== Homo sapiens CDH19 (Cadherin-19) ==

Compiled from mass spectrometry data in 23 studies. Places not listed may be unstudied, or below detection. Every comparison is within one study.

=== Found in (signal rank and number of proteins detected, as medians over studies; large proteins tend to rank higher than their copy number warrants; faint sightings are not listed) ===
- urine  #830 of 1700 (6 studies, 500 to 1200)
- MD55A3 cells  #2500 of 7700 (1 study)
- aortic valve  #2200 of 3800 (1 study)
- heart left ventricle  #3000 of 6800 (2 studies, 2200 to 3800)
- right atrium  #2900 of 5200 (2 studies, 2700 to 3200)
- HL-60 cells  #2600 of 3800 (1 study)
- MEL202 R625G-DEG cells  #3700 of 7900 (1 study)
- A549-hACE2 cells  #3600 of 6700 (1 study)
- A549-hACE2 cells (Homo sapiens with Severe acute respiratory syndrome coronavirus 2)  #3700 of 6700 (1 study)
- midbrain organoids  #3800 of 6300 (1 study)
- myocardium  #3800 of 6000 (1 study)
- thoracic aorta  #4100 of 6800 (1 study)
- MDA-MB-468 cells  #6200 of 11000 (1 study)

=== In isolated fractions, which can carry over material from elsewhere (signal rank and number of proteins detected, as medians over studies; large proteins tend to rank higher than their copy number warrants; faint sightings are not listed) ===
- urine, extracellular vesicles  #310 of 1200 (2 studies, 230 to 390)

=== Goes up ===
- doxycycline-induced CDS2 knockout vs DMSO vehicle, in human OMM2.5 uveal melanoma cells expressing Cas9 with a doxycycline-inducible CDS2 sgRNA: 4.9x (n=3)
- CKD stage 3 vs healthy controls, in urine of adult people: 8.7x (n=6)
- CKD stage 5 vs healthy controls, in urine of adult people: 4.2x (n=6)

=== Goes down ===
- IFNγ (250 U/ml, 48 h) vs untreated, in human MD55A3 melanoma cells: 6.4x (n=2)

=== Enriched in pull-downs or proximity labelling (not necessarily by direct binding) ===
- TLR7 probe vs IgG control, in streptavidin pull-downs of cell-surface proximity-labelled human MEL562 melanoma cells: quantified only in TLR7 probe (n=3)